## At4g24350 (Phosphorylase superfamily protein), Arabidopsis thaliana [AT4G24350]

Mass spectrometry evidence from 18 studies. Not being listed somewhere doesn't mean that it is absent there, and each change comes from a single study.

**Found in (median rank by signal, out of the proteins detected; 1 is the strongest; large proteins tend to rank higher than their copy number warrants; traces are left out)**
* leaf epidermis (Arabidopsis thaliana with Fusarium graminearum) | rank 950 of 3600 (1 study)
* leaf | rank 1300 of 3700 (3 studies, 680 to 2500)
* leaf epidermis | rank 1400 of 3700 (1 study)
* whole plant | rank 2200 of 5400 (4 studies, 1700 to 3700)
* seedling | rank 2600 of 4700 (3 studies, 2200 to 2700)
* shoot | rank 3000 of 4800 (2 studies, 2100 to 3900)

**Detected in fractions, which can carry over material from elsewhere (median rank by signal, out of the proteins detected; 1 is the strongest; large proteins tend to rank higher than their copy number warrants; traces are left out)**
* leaf apoplast, apoplastic fluid (Arabidopsis thaliana with Albugo candida) | rank 200 of 2000 (1 study)
* rosette, apoplast | rank 140 of 820 (1 study)
* leaf apoplast, apoplastic fluid | rank 260 of 1400 (2 studies, 250 to 270)
* leaf apoplast, apoplastic fluid (Arabidopsis thaliana with Albugo laibachii) | rank 430 of 2000 (1 study)

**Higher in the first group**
* 12-day-old Arabidopsis thaliana seedlings | snap33-1 mutant vs wild type | 3.1x (n=3)

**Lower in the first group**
* leaves of mature rosette of Arabidopsis thaliana | ciaf1-1 mutant vs wild type Col-0 | 1.3x (n=2)
* apoplastic cell wall-associated proteins extracted with CaCl2 from rosettes of Arabidopsis thaliana accession Col-0 | cold acclimation vs non-acclimated | 1.7x (n=4)
* seedlings of Arabidopsis thaliana Col-0 | 150 mM NaCl for 2 days vs untreated, in Col-0 | 2.4x (n=3)
* Arabidopsis thaliana Col-0 plants | nitrogen starvation vs control with nitrogen | 3.1x (n=4)
* Arabidopsis thaliana plants | nitrogen starvation vs control with nitrogen, in atg5 knockout | 2.9x (n=4)
* Arabidopsis thaliana plants | nitrogen starvation vs control with nitrogen, in atg7 knockout | 2.7x (n=4)
* Arabidopsis thaliana plants | carbon starvation vs control with carbon, in atg8 nine-gene mutant | 2.1x (n=4)
* Arabidopsis thaliana plants | nitrogen starvation vs control with nitrogen, in atg8 nine-gene mutant | 3.8x (n=4)